Title: Bos taurus CCN family member 2 (CCN2) [O18739]

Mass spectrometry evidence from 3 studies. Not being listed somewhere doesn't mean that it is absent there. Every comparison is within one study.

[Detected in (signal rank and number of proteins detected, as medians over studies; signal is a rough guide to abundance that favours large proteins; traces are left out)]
- granulosa cells: no. 1900 of 4100 (1 study)

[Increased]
- culture medium of knee articular cartilage explants from 1-2-week-old calves | dexamethasone vs untreated | 28-fold (n=3)
- culture medium of knee articular cartilage explants from 1-2-week-old calves | dexamethasone vs none, both with cytokines | 34-fold (n=3)
- culture medium of knee articular cartilage explants from 1-2-week-old calves | dexamethasone vs none, both after mechanical injury | 37-fold (n=3)
- culture medium of knee articular cartilage explants from 1-2-week-old calves | dexamethasone vs none, both with injury plus cytokines | 61-fold (n=3)

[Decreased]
- primary bovine myoblast lines derived from skeletal muscle and expanded in culture | conventional differentiation medium vs undifferentiated myoblasts in myoblast medium | 1.5-fold (n=2)